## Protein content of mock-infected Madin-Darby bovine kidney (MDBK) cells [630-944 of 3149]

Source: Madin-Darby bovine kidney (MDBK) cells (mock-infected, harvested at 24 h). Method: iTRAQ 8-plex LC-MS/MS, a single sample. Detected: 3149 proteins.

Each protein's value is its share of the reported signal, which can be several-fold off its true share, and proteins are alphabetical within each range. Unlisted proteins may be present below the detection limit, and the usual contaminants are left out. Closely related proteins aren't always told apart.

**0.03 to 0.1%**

| gene | protein id | protein |
| --- | --- | --- |
| ABCF1 | E1BGH0 | ATP binding cassette subfamily F member 1 |
| ABCF2 | Q2KJA2 | ATP-binding cassette sub-family F member 2 |
| ABHD14B | A7YY28 | Putative protein-lysine deacylase ABHD14B |
| ACTL6A | A4IFJ8 | ACTL6A protein |
| ADSL | A3KN12 | Adenylosuccinate lyase |
| AIMP1 | Q3ZBX5 | Aminoacyl tRNA synthetase complex interacting multifunctional protein 1 |
| AKR7A2 | A6QPH7 | AKR7A2 protein |
| ALDH18A1 | Q2KJH7 | Delta-1-pyrroline-5-carboxylate synthase |
| ALDH7A1 | E1BFG0 | Alpha-aminoadipic semialdehyde dehydrogenase |
| ALYREF | Q3T0I4 | THO complex subunit 4 |
| ANXA11 | F1MD66 | Annexin |
| AP-B | A2T1U6 | Aminopeptidase B |
| AP1M1 | Q2KJ81 | AP-1 complex subunit mu-1 |
| AP2A1 | E1BMW2 | AP-2 complex subunit alpha |
| API5 | E1BEI0 | Apoptosis inhibitor 5 |
| APPL1 | A5PKI0 | APPL1 protein |
| APRT | Q56JW4 | Adenine phosphoribosyltransferase |
| ARF4 | Q3SZF2 | ADP-ribosylation factor 4 |
| ARHGAP1 | F6RWK1 | Rho GTPase activating protein 1 |
| ARPC5L | Q5E963 | Actin-related protein 2/3 complex subunit 5-like protein |
| ATP1B1 | G3MWR4 | Sodium/potassium-transporting ATPase subunit beta |
| ATP5F1D | P05630 | ATP synthase F(1) complex subunit delta, mitochondrial |
| B2M | P01888 | Beta-2-microglobulin |
| BCAT1 | A4IFQ7 | Branched-chain-amino-acid aminotransferase |
| BLVRB | P52556 | Flavin reductase (NADPH) |
| BSG | Q3ZBX0 | Basigin |
| CA2 | P00921 | Carbonic anhydrase 2 |
| CALU | F1N3H1 | Calumenin |
| CAPN1 | Q27970 | Calpain-1 catalytic subunit |
| CAPNS1 | P13135 | Calpain small subunit 1 |
| CAPRIN1 | F1MPH9 | Caprin-1 |
| CAPZA2 | Q5E997 | F-actin-capping protein subunit alpha-2 |
| CCAR1 | Q17R04 | Cell division cycle and apoptosis regulator 1 |
| CELF1 | A7MB95 | CUGBP Elav-like family member 1 |
| CHMP1B | Q5E994 | Charged multivesicular body protein 1b |
| CHMP4B | Q08E32 | CHMP4B protein |
| CIAPIN1 | Q5EAC7 | Anamorsin |
| CLIC1 | Q5E9B7 | Chloride intracellular channel protein 1 |
| CLTA | P04973 | Clathrin light chain A |
| CNDP2 | Q3ZC84 | Cytosolic non-specific dipeptidase |
| CNN3 | Q32L92 | Calponin-3 |
| CNOT1 | F1MHU9 | CCR4-NOT transcription complex subunit 1 |
| COLGALT1 | A5PK45 | Procollagen galactosyltransferase 1 |
| CORO1B | H7BWW0 | Coronin |
| COTL1 | Q2HJ57 | Coactosin-like protein |
| COX5A | P00426 | Cytochrome c oxidase subunit 5A, mitochondrial |
| COX5B | P00428 | Cytochrome c oxidase subunit 5B, mitochondrial |
| COX6B1 | P00429 | Cytochrome c oxidase subunit 6B1 |
| CPSF7 | F1MU62 | Cleavage and polyadenylation specific factor 7 |
| CS | Q29RK1 | Citrate synthase, mitochondrial |
| CSRP1 | Q3MHY1 | Cysteine and glycine-rich protein 1 |
| CSTB | A0A140T831 | Cystatin-B |
| CTSD | F1MMR6 | Cathepsin D |
| CYFIP1 | E1BN47 | Cytoplasmic FMR1-interacting protein 1 |
| DDAH1 | P56965 | N(G),N(G)-dimethylarginine dimethylaminohydrolase 1 |
| DDX18 | F1N533 | RNA helicase |
| DDX19B | F1MUT6 | DEAD-box helicase 19B |
| DDX27 | A1A4H6 | Probable ATP-dependent RNA helicase DDX27 |
| DNAJA2 | Q2HJ94 | DnaJ homolog subfamily A member 2 |
| DNM1L | Q2KIA5 | Dynamin-1-like protein |
| DNPEP | Q2HJH1 | Aspartyl aminopeptidase |
| DYNC1LI2 | F1MBQ0 | Dynein cytoplasmic 1 light intermediate chain 2 |
| E1BA13 | E1BA13 | Uncharacterized protein |
| EDC4 | E1BJH1 | Enhancer of mRNA decapping 4 |
| EEA1 | F1MN61 | Early endosome antigen 1 |
| EHD2 | Q2KJ47 | EH-domain containing 2 |
| EHD4 | E1BJV0 | EH domain containing 4 |
| EIF2S1 | P68102 | Eukaryotic translation initiation factor 2 subunit 1 |
| EIF2S2 | A0A140T862 | Eukaryotic translation initiation factor 2 subunit 2 |
| EIF3D | Q3T122 | Eukaryotic translation initiation factor 3 subunit D |
| EIF3L | Q3ZCK1 | Eukaryotic translation initiation factor 3 subunit L |
| EPHA2 | E1BJ31 | EPH receptor A2 |
| ERICH5 | Q08DY0 | Glutamate-rich protein 5 |
| F1N6U4 | F1N6U4 | Septin 9 |
| FAM129B | F1MD34 | Family with sequence similarity 129 member B |
| FBL | A6QLX2 | FBL protein |
| FDPS | F1N431 | Farnesyl pyrophosphate synthase |
| FILIP1L | F1MJB0 | Filamin A interacting protein 1 like |
| G3BP1 | Q32LC7 | Ras GTPase-activating protein-binding protein 1 |
| G3MX90 | G3MX90 | Serine/threonine-protein phosphatase |
| GALM | Q5EA79 | Galactose mutarotase |
| GLRX3 | F1ML12 | Glutaredoxin-3 |
| GLS | A0JN67 | Glutaminase |
| GOT1 | P33097 | Aspartate aminotransferase, cytoplasmic |
| GTPBP4 | F1MYW4 | Nucleolar GTP-binding protein 1 |
| H1-1 | G3N131 | Histone H1.1 |
| H2AFY | Q2HJ65 | Core histone macro-H2A |
| HEATR1 | F1MDU9 | HEAT repeat containing 1 |
| HELLS | E1BCV0 | Helicase, lymphoid specific |
| HK2 | E1BME6 | Hexokinase 2 |
| HMGB1 | P10103 | High mobility group protein B1 |
| HNRNPH3 | E1BB17 | Heterogeneous nuclear ribonucleoprotein H3 |
| HNRNPUL2 | E1BNQ9 | Uncharacterized protein |
| HNRPC | Q3SX47 | Heterogeneous nuclear ribonucleoprotein C (C1/C2) |
| HP1BP3 | Q08DU9 | Heterochromatin protein 1-binding protein 3 |
| IDE | Q24K02 | Insulin-degrading enzyme |
| IFIT5 | Q17QZ9 | Interferon-induced protein with tetratricopeptide repeats 5 |
| IGF2R | P08169 | Cation-independent mannose-6-phosphate receptor |
| ILK | Q3SWY2 | Scaffold protein ILK |
| IMPDH1 | A0A140T827 | Inosine-5'-monophosphate dehydrogenase |
| ITGA3 | F1MMS9 | Integrin alpha-3 |
| ITGAV | F1N1A9 | Integrin alpha-V |
| JUP | Q8SPJ1 | Junction plakoglobin |
| KPNA4 | C1JZ67 | Importin subunit alpha |
| LAMA5 | F1MC13 | Laminin subunit alpha 5 |
| LAMC1 | F1MD77 | Laminin subunit gamma 1 |
| LARP1 | F1MZU1 | La ribonucleoprotein domain family member 1 |
| LARP4 | A7MB26 | LARP4 protein |
| LOC515570 | F1MF76 | Uncharacterized protein |
| LSM8 | Q3ZCE0 | U6 snRNA-associated Sm-like protein LSm8 |
| MANF | P80513 | Mesencephalic astrocyte-derived neurotrophic factor |
| MAP1B | F1N1S2 | Microtubule associated protein 1B |
| MAPRE1 | F1MHV5 | Microtubule-associated protein RP/EB family member 1 |
| METAP2 | F1N4Q2 | Methionine aminopeptidase 2 |
| MFGE8 | F1MXX6 | Lactadherin |
| MSH6 | E1B9Q4 | MutS homolog 6 |
| MTCH2 | Q9N285 | Mitochondrial carrier homolog 2 |
| MX1 | P79135 | Interferon-induced GTP-binding protein Mx1 |
| MX2 | F1MZT4 | Interferon-induced GTP-binding protein Mx2 |
| NAA50 | Q0IIJ0 | N-alpha-acetyltransferase 50 |
| NACA | Q5E9A1 | Nascent polypeptide-associated complex subunit alpha |
| NAT10 | A5D7R3 | RNA cytidine acetyltransferase |
| NEDD4L | F1MJ09 | E3 ubiquitin-protein ligase |
| NOC2L | Q3SYU1 | Nucleolar complex protein 2 homolog |
| NUP214 | F1MH31 | Nucleoporin 214 |
| O02717 | O02717 | Non-muscle myosin heavy chain |
| OGDH | Q148N0 | 2-oxoglutarate dehydrogenase complex component E1 |
| ORF | Q28150 | ORF protein |
| P4HA1 | A6QL77 | Prolyl 4-hydroxylase subunit alpha-1 |
| P4HA2 | G3N2F2 | Prolyl 4-hydroxylase subunit alpha 2 |
| PABPC4 | A4IFC3 | Polyadenylate-binding protein |
| PACSIN2 | Q1RMR9 | Protein kinase C and casein kinase substrate in neurons 2 |
| PAFAH1B1 | A5D7P3 | Platelet-activating factor acetylhydrolase IB subunit alpha |
| PARVA | A5PK55 | PARVA protein |
| PBK | A6QQX0 | PBK protein |
| PCBP2 | Q3SYT9 | Poly(RC) binding protein 2 |
| PCK2 | F1MDS3 | Phosphoenolpyruvate carboxykinase 2, mitochondrial |
| PCNP | Q32PF3 | PEST proteolytic signal-containing nuclear protein |
| PEBP1 | P13696 | Phosphatidylethanolamine-binding protein 1 |
| PEG10 | F1MTJ4 | Retrotransposon-derived protein PEG10 isoform 1 |
| PGLS | F1MM83 | 6-phosphogluconolactonase |
| PITPNB | Q9TR36 | Phosphatidylinositol transfer protein beta isoform |
| PLAA | A7Z055 | PLAA protein |
| PNN | F1N3M1 | Pinin |
| PNPT1 | E1BIQ0 | Polyribonucleotide nucleotidyltransferase 1 |
| PODXL | F1MLI8 | Uncharacterized protein |
| PPAT | F1MV22 | Amidophosphoribosyltransferase |
| PPIL1 | Q5E992 | Peptidyl-prolyl cis-trans isomerase-like 1 |
| PRDX3 | P35705 | Thioredoxin-dependent peroxide reductase, mitochondrial |
| PREP | A5D7C6 | PREP protein |
| PRPF3 | F2Z4C4 | U4/U6 small nuclear ribonucleoprotein Prp3 |
| PRPF4 | Q3MHE2 | U4/U6 small nuclear ribonucleoprotein Prp4 |
| PSMB1 | G5E589 | Proteasome subunit beta type |
| PSMB4 | Q3T108 | Proteasome subunit beta type-4 |
| PSMC6 | F1MLV1 | 26S proteasome regulatory subunit 10B |
| PSMD4 | Q58DA0 | 26S proteasome non-ATPase regulatory subunit 4 |
| PSMD6 | F1MXE4 | 26S proteasome non-ATPase regulatory subunit 6 |
| PSMD8 | F1MYH8 | 26S proteasome non-ATPase regulatory subunit 8 |
| PUF60 | F1N238 | Poly(U)-binding-splicing factor PUF60 |
| PYCR3 | Q58D08 | Pyrroline-5-carboxylate reductase 3 |
| RAB3GAP2 | G5E601 | RAB3 GTPase activating non-catalytic protein subunit 2 |
| RAB6A | F1MBF6 | Uncharacterized protein |
| RBM25 | E1BHM5 | RNA binding motif protein 25 |
| RBM39 | Q2HJD8 | RBM39 protein |
| RBM4 | Q3MHX3 | RNA-binding protein 4 |
| REEP5 | F1MDM4 | Receptor expression-enhancing protein |
| RELA | A1XG22 | NF-kappaB transcription factor p65 subunit |
| REXO2 | V6F7X8 | Oligoribonuclease, mitochondrial |
| ROCK2 | Q28021 | Rho-associated protein kinase 2 |
| RPA1 | Q0VCV0 | Replication protein A subunit |
| RPL11 | Q3T087 | Large ribosomal subunit protein uL5 |
| RPL29 | Q58DW3 | Large ribosomal subunit protein eL29 |
| RPL36AL | G3N2Y0 | 60S ribosomal protein L36a |
| RPS24 | Q56JU9 | Small ribosomal subunit protein eS24 |
| RRAS2 | A5PKL2 | RAS related 2 |
| RSU1 | Q5E9C0 | Ras suppressor protein 1 |
| RTN4 | F1N405 | Reticulon |
| SAP18 | G3X7E1 | Histone deacetylase complex subunit SAP18 |
| SEC61A1 | Q5EA68 | Protein transport protein Sec61 subunit alpha isoform 1 |
| SEPTIN2 | Q2NKY7 | Septin-2 |
| SEPTIN8 | Q0VCP4 | Septin-8 |
| SERPINB1 | Q1JPB0 | Leukocyte elastase inhibitor |
| SET | Q2TBR3 | SET nuclear oncogene |
| SFXN1 | A0A1P8NW48 | Sideroflexin |
| SKIV2L2 | A5PJZ8 | SKIV2L2 protein |
| SLC25A1 | F1MXY8 | Tricarboxylate transport protein, mitochondrial |
| SLC25A12 | A6QNM9 | SLC25A12 protein |
| SLTM | E1BLT2 | SAFB like transcription modulator |
| SMAP | Q3MHL8 | Small acidic protein |
| SMARCA5 | A7Z027 | SMARCA5 protein |
| SNX18 | A4IFN6 | Sorting nexin |
| SRSF7 | Q3T106 | Serine/arginine-rich splicing factor 7 |
| STOML2 | A5PJA6 | Stomatin (EPB72)-like 2 |
| STT3A | A7E3T4 | Integral membrane protein 1 |
| SUGT1 | Q2KIK0 | Protein SGT1 homolog |
| TCEA1 | Q29RL9 | Transcription elongation factor A protein 1 |
| TCEB2 | Q3SZ32 | Elongin B |
| TES | Q2YDE9 | Testin |
| THBS1 | F1N3A1 | Thrombospondin-1 |
| TIMM44 | E1B844 | Mitochondrial import inner membrane translocase subunit TIM44 |
| TJP2 | F1MBN2 | Tight junction protein 2 |
| TMPO | F1MCA8 | Thymopoietin |
| TMX1 | Q0Z7W6 | Thioredoxin-related transmembrane protein 1 |
| TNS1 | E1BNT5 | Tensin-1 |
| TOMM70 | Q08E34 | Translocase of outer mitochondrial membrane 70 |
| TOP2A | F1MDU7 | DNA topoisomerase 2 |
| TPD52 | A5D9E1 | Tumor protein D52 |
| TPM3 | Q5KR47 | Tropomyosin alpha-3 chain |
| TPP2 | A5PK39 | Tripeptidyl-peptidase 2 |
| TRIP13 | F1N3B9 | Thyroid hormone receptor interactor 13 |
| UNC45A | A5PKJ5 | UNC45A protein |
| UQCRFS1 | P13272 | Cytochrome b-c1 complex subunit Rieske, mitochondrial |
| USP14 | F1MJV5 | Ubiquitin carboxyl-terminal hydrolase 14 |
| USP9X | G5E630 | Probable ubiquitin carboxyl-terminal hydrolase FAF-Y |
| UTRN | F1MRT9 | Utrophin |
| VBP1 | G5E5K1 | Prefoldin subunit 3 |
| VPS4B | Q0VD48 | Vacuolar protein sorting-associated protein 4B |
| WDR44 | A5PK07 | WD repeat domain 44 |
| YBX3 | A5D7Q4 | CSDA protein |
| ZC3H14 | Q3ZC82 | Zinc finger CCCH domain-containing protein 14 |
| ZC3H15 | Q1RMM1 | Zinc finger CCCH domain-containing protein 15 |

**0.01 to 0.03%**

| gene | accession | description |
| --- | --- | --- |
| ABRACL | Q3ZBN0 | Costars family protein ABRACL |
| AGFG1 | Q2TA45 | Arf-GAP domain and FG repeat-containing protein 1 |
| AHCYL1 | A5PKK6 | Adenosylhomocysteinase |
| ARHGEF1 | E1BG38 | Rho guanine nucleotide exchange factor 1 |
| ARID1A | E1B925 | AT-rich interaction domain 1A |
| ARPC1A | Q1JP79 | Actin-related protein 2/3 complex subunit 1A |
| ATP5PF | P02721 | ATP synthase peripheral stalk subunit F6, mitochondrial |
| BAG6 | F1MY28 | BCL2 associated athanogene 6 |
| BOP1 | F1MRX4 | Ribosome biogenesis protein BOP1 |
| CCDC124 | Q2TBV6 | Coiled-coil domain-containing protein 124 |
| CHMP1A | Q32KR9 | Charged multivesicular body protein 1A |
| CNP | P06623 | 2',3'-cyclic-nucleotide 3'-phosphodiesterase |
| COPS3 | A6H7B5 | COP9 signalosome complex subunit 3 |
| COX2 | B1P072 | Cytochrome c oxidase subunit 2 |
| CPSF6 | F2Z4E9 | Cleavage and polyadenylation-specificity factor subunit 6 |
| CRK | E1BQ32 | CRK proto-oncogene, adaptor protein |
| CRYZ | O97764 | Zeta-crystallin |
| CTH | E1BNH2 | Cystathionine gamma-lyase |
| DDI2 | E1B9T9 | DNA damage inducible 1 homolog 2 |
| DNAJC7 | F1N7H0 | DnaJ heat shock protein family (Hsp40) member C7 |
| DNM2 | A6H7I5 | Dynamin-2 |
| ECPAS | F1MGK9 | Proteasome adapter and scaffold protein ECM29 |
| EIF3F | E1BLZ8 | Eukaryotic translation initiation factor 3 subunit F |
| EIF3M | F1N5F7 | Eukaryotic translation initiation factor 3 subunit M |
| EIF4E | Q9N0T5 | Eukaryotic translation initiation factor 4E |
| ENAH | F1N214 | ENAH, actin regulator |
| ERP44 | Q3T0L2 | Endoplasmic reticulum resident protein 44 |
| FARSB | A8E4P2 | FARSB protein |
| FKBP8 | F1N2P6 | Peptidylprolyl isomerase |
| FLII | F1N365 | FLII, actin remodeling protein |
| GIGYF2 | A7MB14 | GIGYF2 protein |
| GLOD4 | A7MBI6 | GLOD4 protein |
| GNL3 | E1BMI6 | G protein nucleolar 3 |
| H3-3A | Q5E9F8 | Histone H3.3 |
| HCFC1 | E1BGF3 | Host cell factor C1 |
| HKDC1 | F1MIM3 | Hexokinase domain containing 1 |
| IFIT1 | F1MM71 | Interferon induced protein with tetratricopeptide repeats 1 |
| LAMB1 | F1MNT4 | Laminin subunit beta 1 |
| LCP1 | F1MYX5 | Lymphocyte cytosolic protein 1 |
| LETM1 | F1N3R4 | Mitochondrial proton/calcium exchanger protein |
| LMAN1 | A5PJY0 | LMAN1 protein |
| LOC512486 | F1MY62 | Guanylate binding protein 1 |
| LOC789567 | A6H7H3 | LOC789567 protein |
| LONP1 | A0A140T842 | Lon protease homolog, mitochondrial |
| LSM12 | Q0VCF9 | Protein LSM12 |
| LSM7 | F1N6T3 | LSM7 homolog, U6 small nuclear RNA and mRNA degradation associated |
| LYAR | Q58DA3 | Ly1 antibody reactive |
| LZTFL1 | Q3ZBL4 | Leucine zipper transcription factor-like protein 1 |
| MAT2A | A7E3T7 | S-adenosylmethionine synthase |
| METTL13 | A5PK19 | eEF1A lysine and N-terminal methyltransferase |
| NDUFA4 | Q01321 | Cytochrome c oxidase subunit NDUFA4 |
| NFKB2 | F6Q9X9 | Nuclear factor kappa B subunit 2 |
| NOP56 | F1MW06 | Nucleolar protein 56 |
| NUP155 | F1MNT1 | Nucleoporin 155 |
| NUP50 | F1MZD9 | Nucleoporin 50 |
| NUTF2 | Q32KP9 | Nuclear transport factor 2 |
| OXSR1 | F1MYV9 | Oxidative stress responsive 1 |
| PFKP | E1BCW3 | ATP-dependent 6-phosphofructokinase |
| POLR2A | G3MZY8 | DNA-directed RNA polymerase II subunit RPB1 |
| PPA2 | Q2KIV7 | pyrophosphatase (Inorganic) 2 |
| PRMT1 | Q5E949 | HMT1 hnRNP methyltransferase-like 2 isoform 3 |
| PSMA6 | Q2YDE4 | Proteasome subunit alpha type-6 |
| PSMB7 | F1MBI1 | Proteasome subunit beta type |
| PSME2 | Q5E9G3 | Proteasome activator complex subunit 2 |
| QARS1 | Q3MHH4 | Glutamine--tRNA ligase |
| RAB10 | A6QLS9 | RAB10 protein |
| RAB11FIP5 | E1BNE5 | Rab11 family-interacting protein 5 |
| RABEP2 | A4FUG8 | Rab GTPase-binding effector protein 2 |
| RAC1 | P62998 | Ras-related C3 botulinum toxin substrate 1 |
| RANBP1 | Q3T0M7 | Ran-specific GTPase-activating protein |
| S100A14 | Q3MHP3 | Protein S100-A14 |
| SEC23IP | E1BKW5 | SEC23 interacting protein |
| SHTN1 | F1MUA7 | Shootin 1 |
| SNRNP70 | Q1RMR2 | U1 small nuclear ribonucleoprotein 70 kDa |
| SON | F1MYN8 | SON DNA binding protein |
| SRP68 | A6QQW3 | Signal recognition particle subunit SRP68 |
| STK10 | H2XJF0 | Serine/threonine-protein kinase 10 |
| SUMO2 | G3N303 | Small ubiquitin-related modifier 2 |
| TBCA | P48427 | Tubulin-specific chaperone A |
| TBCB | Q5E951 | Tubulin-folding cofactor B |
| TMX3 | A6QL97 | TMX3 protein |
| TOM1 | Q5BIP4 | Target of myb1 |
| TPMT | Q17QQ2 | Thiopurine S-methyltransferase |
| TRIM21 | Q7YRV4 | E3 ubiquitin-protein ligase TRIM21 |
| TUBB6 | Q2HJ81 | Tubulin beta-6 chain |
| TXNDC5 | F1MKS3 | Thioredoxin domain-containing protein 5 precursor |
| TXNRD1 | G3MWU1 | Thioredoxin reductase 1, cytoplasmic |
| UBA2 | A4FV12 | UBA2 protein |
| UGP2 | Q07130 | UTP--glucose-1-phosphate uridylyltransferase |
| VPS35 | Q2HJG5 | Vacuolar protein sorting-associated protein 35 |
| WARS1 | P17248 | Tryptophan--tRNA ligase, cytoplasmic |
| XDH | F1MUT3 | Xanthine dehydrogenase/oxidase |
| YLPM1 | E1BGC5 | YLP motif containing 1 |
| ZNF207 | F1MVH9 | Zinc finger protein 207 |